Adipocyte-derived extracellular vesicle proteins in diet-induced obese versus lean mice (size-exclusion-isolated) [1-113 of 227]

Extracellular vesicles were purified by size-exclusion chromatography from the adipocyte fraction of epididymal white adipose tissue of male C57BL/6J mice fed a high-fat diet for 4–6 months (obese and insulin-resistant) or chow (lean). Each sample was pooled from several mice.

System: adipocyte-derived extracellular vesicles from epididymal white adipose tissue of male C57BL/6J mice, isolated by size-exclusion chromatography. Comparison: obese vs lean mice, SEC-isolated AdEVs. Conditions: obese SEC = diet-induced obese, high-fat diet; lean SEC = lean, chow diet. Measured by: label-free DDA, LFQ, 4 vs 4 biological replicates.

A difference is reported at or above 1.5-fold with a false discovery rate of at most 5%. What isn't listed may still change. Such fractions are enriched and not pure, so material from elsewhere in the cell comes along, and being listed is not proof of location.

Of 945 proteins tested, 119 were higher and 108 lower in “obese SEC” than in “lean SEC”.

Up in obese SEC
symbol	description	fold_change	same_direction_in
Me1	NADP-dependent malic enzyme	24-fold	4/4
Nsdhl	Sterol-4-alpha-carboxylate 3-dehydrogenase, decarboxylating	12-fold	4/4
Ctsd	Cathepsin D	9.5-fold	4/4
Rtn2	Reticulon-2	9.1-fold	2/2
Pabpc1	Polyadenylate-binding protein 1	7.2-fold	4/4
Lgals3	Galectin-3	6.2-fold	4/4
Top1	DNA topoisomerase 1	6.2-fold	4/4
Psmb8	Proteasome subunit beta type-8	5.8-fold	4/4
Ephx1	Epoxide hydrolase 1	5.7-fold	4/4
Siglec1	Sialoadhesin	5.5-fold	4/4
Fth1	Ferritin heavy chain	5.3-fold	4/4
Hapln3	Hyaluronan and proteoglycan link protein 3	5.2-fold	4/4
Cyb5b	Cytochrome b5 type B	5.1-fold	4/4
Vcp	Transitional endoplasmic reticulum ATPase	5-fold	4/4
Serpinh1	Serpin H1	4.7-fold	4/4
Acadl	Long-chain specific acyl-CoA dehydrogenase, mitochondrial	4.2-fold	4/4
Actn1	Alpha-actinin-1	4-fold	4/4
Cyp51a1	Lanosterol 14-alpha demethylase	4-fold	4/4
Psma1	Proteasome subunit alpha type-1	3.9-fold	4/4
Actn4	Alpha-actinin-4	3.8-fold	4/4
Fasn	Fatty acid synthase	3.6-fold	4/4
Lpgat1	Acyl-CoA:lysophosphatidylglycerol acyltransferase 1	3.6-fold	4/4
Sparc	SPARC	3.4-fold	4/4
Psma2	Proteasome subunit alpha type-2	3.3-fold	4/4
Aldh1l1	Cytosolic 10-formyltetrahydrofolate dehydrogenase	3.3-fold	4/4
Postn	Periostin	3.3-fold	4/4
Dysf	Dysferlin	3.3-fold	4/4
Tecr	Very-long-chain enoyl-CoA reductase	3.2-fold	4/4
Psma7	Proteasome subunit alpha type-7	3.1-fold	4/4
Dcakd	Dephospho-CoA kinase domain-containing protein	3.1-fold	3/3
Blmh	Bleomycin hydrolase	3.1-fold	4/4
Mdh2	Malate dehydrogenase, mitochondrial	3.1-fold	4/4
Cpt1a	Carnitine O-palmitoyltransferase 1, liver isoform	3-fold	4/4
Eea1	Early endosome antigen 1	3-fold	4/4
Psmb3	Proteasome subunit beta type-3	3-fold	4/4
Pgd	6-phosphogluconate dehydrogenase, decarboxylating	3-fold	4/4
Psma5	Proteasome subunit alpha type-5	2.9-fold	4/4
Rtn4	Reticulon-4	2.8-fold	4/4
Sptan1	Spectrin alpha chain, non-erythrocytic 1	2.8-fold	4/4
Arpc2	Actin-related protein 2/3 complex subunit 2	2.8-fold	4/4
Actr3	Actin-related protein 3	2.8-fold	3/3
Vma21	Vacuolar ATPase assembly integral membrane protein Vma21	2.7-fold	3/3
Agpat2	1-acyl-sn-glycerol-3-phosphate acyltransferase beta	2.7-fold	4/4
Daglb	Diacylglycerol lipase-beta	2.6-fold	4/4
Aldoa	Fructose-bisphosphate aldolase A	2.6-fold	4/4
Acly	ATP-citrate synthase	2.6-fold	4/4
Ftl1	Ferritin light chain 1	2.6-fold	4/4
Hsd17b4	Peroxisomal multifunctional enzyme type 2	2.6-fold	4/4
Ctsb	Cathepsin B	2.6-fold	4/4
Psma3	Proteasome subunit alpha type-3	2.6-fold	4/4

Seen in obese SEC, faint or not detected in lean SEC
gene	protein_name	replicates_detected
Macroh2a1	Core histone macro-H2A.1	4/4
Arl6ip5	PRA1 family protein 3	4/4
Tfr2	Transferrin receptor protein 2	4/4
Hspd1	60 kDa heat shock protein, mitochondrial	4/4
Tmem254	Transmembrane protein 254	4/4
Mrc2	C-type mannose receptor 2	4/4
Arpc4	Actin-related protein 2/3 complex subunit 4	4/4
Pam	Peptidyl-glycine alpha-amidating monooxygenase	4/4
Dera	Deoxyribose-phosphate aldolase	4/4

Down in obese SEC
gene	protein_name	fold_change	same_direction_in
Cyp2e1	Cytochrome P450 2E1	42-fold	4/4
Hsd11b1	11-beta-hydroxysteroid dehydrogenase 1	19-fold	4/4
Cfd	Complement factor D	18-fold	4/4
Cuzd1	CUB and zona pellucida-like domain-containing protein 1	12-fold	4/4
Cachd1	VWFA and cache domain-containing protein 1	9-fold	3/3
Hk1	Hexokinase-1	7.6-fold	2/2
Ces1f	Carboxylesterase 1F	7.4-fold	4/4
Ces1d	Carboxylesterase 1D	6-fold	4/4
Art3	Ecto-ADP-ribosyltransferase 3	6-fold	4/4
Ptges	Prostaglandin E synthase	5.5-fold	3/3
Cd14	Monocyte differentiation antigen CD14	5.2-fold	2/2
Msln	Mesothelin	5.1-fold	2/2
Tfrc	Transferrin receptor protein 1	5-fold	4/4
Lnpep	Leucyl-cystinyl aminopeptidase	4.7-fold	4/4
Atp2b4	Plasma membrane calcium-transporting ATPase 4	4.6-fold	4/4
Atp11c	Phospholipid-transporting ATPase 11C	4.1-fold	3/3
Ca3	Carbonic anhydrase 3	3.7-fold	4/4
Lmf1	Lipase maturation factor 1	3.5-fold	4/4
Maob	Amine oxidase [flavin-containing] B	3.5-fold	4/4
Thbd	Thrombomodulin	3.4-fold	3/3
Col6a6	Collagen alpha-6(VI) chain	3.3-fold	4/4
Sort1	Sortilin	3.3-fold	4/4
Gpm6a	Neuronal membrane glycoprotein M6-a	3.2-fold	4/4
Nt5e	5'-nucleotidase	3.2-fold	3/3
Prom1	Prominin-1	3.2-fold	4/4
Cd82	CD82 antigen	3.1-fold	3/3
Kiaa0319l	Dyslexia-associated protein KIAA0319-like protein	3.1-fold	2/2
Bche	Cholinesterase	3.1-fold	3/3
Lrrn4	Leucine-rich repeat neuronal protein 4	2.9-fold	4/4
Serpina1e	Alpha-1-antitrypsin 1-5	2.9-fold	3/3
Insr	Insulin receptor	2.9-fold	3/3
Tpm1	Tropomyosin alpha-1 chain	2.8-fold	4/4
Fgg	Fibrinogen gamma chain	2.8-fold	4/4
Inmt	Indolethylamine N-methyltransferase	2.7-fold	2/2
Cyp2d22	Cytochrome P450	2.7-fold	4/4
Upk3b	Uroplakin-3b	2.7-fold	2/2
Fgb	Fibrinogen beta chain	2.7-fold	4/4
Lman2l	VIP36-like protein	2.7-fold	3/3
Actc1/Acta2	Actin, alpha cardiac muscle 1	2.6-fold	4/4
Stim1	Stromal interaction molecule 1	2.6-fold	4/4
Plscr3	Phospholipid scramblase 3	2.6-fold	2/2
Col6a5	Collagen alpha-5(VI) chain	2.6-fold	4/4
Clec10a	C-type lectin domain family 10 member A	2.5-fold	4/4
Tmt1a	Methyltransferase like 7A1	2.5-fold	4/4
Abhd15	Protein ABHD15	2.5-fold	4/4
Apoa1	Apolipoprotein A-I	2.5-fold	4/4
Fmo1	Flavin-containing monooxygenase 1	2.5-fold	4/4
Sgpl1	Sphingosine-1-phosphate lyase 1	2.5-fold	3/3
Vdac2	Non-selective voltage-gated ion channel VDAC2	2.5-fold	4/4

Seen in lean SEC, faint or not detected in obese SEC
gene	protein	replicates_detected
Slc2a3	Solute carrier family 2, facilitated glucose transporter member 3	4/4
Adrb3	Beta-3 adrenergic receptor	4/4
Cd163	Scavenger receptor cysteine-rich type 1 protein M130	4/4
Tpm2	Tropomyosin beta chain	4/4
Cntfr	Ciliary neurotrophic factor receptor subunit alpha	4/4

Enzymes of lipogenesis (malic enzyme 1, fatty acid synthase) and of cholesterol synthesis (Nsdhl, Cyp51a1) are higher in vesicles from obese mice, as are several proteasome subunits. Complement factor D, Cyp2e1, Hsd11b1 and the carboxylesterases Ces1d and Ces1f are lower. The beta-3 adrenergic receptor was detected only in vesicles from lean mice.